== Transcription factor UNE12 (UNE12) in Arabidopsis thaliana ==

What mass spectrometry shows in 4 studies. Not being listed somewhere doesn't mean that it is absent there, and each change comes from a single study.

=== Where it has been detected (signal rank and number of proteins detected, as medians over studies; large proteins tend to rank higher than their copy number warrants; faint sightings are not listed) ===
seedling; rank 3500 of 5800 (1 study)
whole plant; rank 4900 of 10000 (1 study)

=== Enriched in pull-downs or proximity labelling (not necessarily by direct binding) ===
GBPL3-TurboID-3HA pull-down vs wild-type control pull-down — streptavidin pull-downs from biotin-treated 7-day-old Arabidopsis thaliana seedlings — quantified only in GBPL3 bait (n=2)
ACINUSΔRSB-TurboID vs TurboID-YFP control — streptavidin pull-downs from 10-day-old Arabidopsis thaliana seedlings — quantified only in ACINUS ΔRSB-TurboID (n=3)